**PA0157 – Probable Resistance-Nodulation-Cell Division (RND) efflux membrane fusion protein in Pseudomonas aeruginosa [Q9I6X5]**

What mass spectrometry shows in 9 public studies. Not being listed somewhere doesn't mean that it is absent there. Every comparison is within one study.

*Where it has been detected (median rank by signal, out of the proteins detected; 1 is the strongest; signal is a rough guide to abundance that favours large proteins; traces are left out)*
cultured cells (Pseudomonas aeruginosa with Pseudomonas phage WCHPA-P1)  rank 1200 of 3400 (1 study)
cultured cells  rank 1400 of 3500 (6 studies, 910 to 1900)
cultured cells (Pseudomonas aeruginosa with Pseudomonas phage phiKZ)  rank 1400 of 3000 (2 studies, 1300 to 1400)

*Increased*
carbenicillin (4 h) vs untreated 4 h control [Pseudomonas aeruginosa clinical isolate LESB58 grown in cation-adjusted Mueller-Hinton broth]: 4.4× (n=4)